**ASF1A, Anti-silencing function 1A histone chaperone, Sus scrofa**

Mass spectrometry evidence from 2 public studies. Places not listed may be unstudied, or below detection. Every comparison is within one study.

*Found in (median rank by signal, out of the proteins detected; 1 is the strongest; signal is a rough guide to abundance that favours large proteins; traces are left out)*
- stomach pylorus  no. 1800 of 3000 (1 study)
- jejunum  no. 2100 of 3500 (1 study)
- ileum  no. 2100 of 3300 (1 study)
- pancreatic ductal organoids  no. 4400 of 8300 (1 study)